Staphylococcus aureus sdhB Succinate dehydrogenase, iron-sulfur protein [A0A0H2XHE6]

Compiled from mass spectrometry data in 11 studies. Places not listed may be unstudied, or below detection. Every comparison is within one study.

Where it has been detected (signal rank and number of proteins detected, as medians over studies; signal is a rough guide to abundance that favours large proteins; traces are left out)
- cultured cells  #310 of 1300 (10 studies, middle half 210 to 400)

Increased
- crizotinib (0.5x MIC, 2 h) vs untreated, in S. aureus Newman cultured in TSB: 1.6x (n=3)
- 6 h vs 3 h of growth, in cells of Staphylococcus aureus USA300 LAC grown in TSB: 2.2x (n=4)
- 16 h vs 3 h of growth, in cells of Staphylococcus aureus USA300 LAC grown in TSB: 3.7x (n=4)
- 16 h vs 3 h of growth, in secreted proteins from Staphylococcus aureus USA300 LAC cultures grown in TSB: 2.8x (n=4)
- growth in milk vs growth on bovine serum, in Staphylococcus aureus JE2 (MRSA) cultures grown on agar: 1.5x (n=5)

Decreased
- pooled human serum (2 h) vs RPMI 1640 medium (2 h), in Staphylococcus aureus strain BPH2760 cultured cells: 1.9x (n=6)
- nanopillar surface NW-850-5 vs smooth titanium control surface, in Staphylococcus aureus Newman cells recovered from titanium discs after 24 h: 1.9x (n=3)
- crizotinib (0.5x MIC, 1 h) vs untreated, in S. aureus Newman cultured in TSB: 1.6x (n=3)
- 500 µM 2,2-dipyridyl (6 h) vs untreated, in Staphylococcus aureus USA300 LAC wild-type cells grown in TSB: 53x (n=3)
- 6 µM L15 (5 h) vs DMSO, in Staphylococcus aureus USA300 Lac (JE2) cells: 1.8x (n=4)